# PS 18:1_22:0

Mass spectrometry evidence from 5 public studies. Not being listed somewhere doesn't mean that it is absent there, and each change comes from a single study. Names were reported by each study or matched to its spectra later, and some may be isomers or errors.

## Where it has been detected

  Abram cells (Canis lupus familiaris) [1 study]
  Angus cells (Canis lupus familiaris) [1 study]
  Bliley cells (Canis lupus familiaris) [1 study]
  C2 cells (Canis lupus familiaris) [1 study]
  CML10C2 cells (Canis lupus familiaris) [1 study]
  CML6M cells (Canis lupus familiaris) [1 study]
  CMT12 cells (Canis lupus familiaris) [1 study]
  CMT27 cells (Canis lupus familiaris) [1 study]
  CTAC cells (Canis lupus familiaris) [1 study]
  D17 cells (Canis lupus familiaris) [1 study]
  DH82 cells (Canis lupus familiaris) [1 study]
  Den-HSA cells (Canis lupus familiaris) [1 study]
  Gracie cells (Canis lupus familiaris) [1 study]
  HMPOS cells (Canis lupus familiaris) [1 study]
  Jones cells (Canis lupus familiaris) [1 study]
  McKinley cells (Canis lupus familiaris) [1 study]
  Moresco cells (Canis lupus familiaris) [1 study]
  OS24 cells (Canis lupus familiaris) [1 study]
  OSA8 cells (Canis lupus familiaris) [1 study]
  PARKS cells (Canis lupus familiaris) [1 study]
  SB cells (Canis lupus familiaris) [1 study]
  STSA-1 cells (Canis lupus familiaris) [1 study]
  Tyler1 cells (Canis lupus familiaris) [1 study]
  Tyler2 cells (Canis lupus familiaris) [1 study]
  Yamane cells (Canis lupus familiaris) [1 study]
  tongue (Homo sapiens) [1 study]
  MIA PaCa-2 cells (Homo sapiens) [1 study]
  RCC4 cells (Homo sapiens) [1 study]
  bone marrow-derived macrophages (Mus musculus) [1 study]

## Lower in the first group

  tongue epithelial tissue of oral cancer patients; oral squamous cell carcinoma vs healthy contralateral tongue tissue: 2.3-fold (n=10)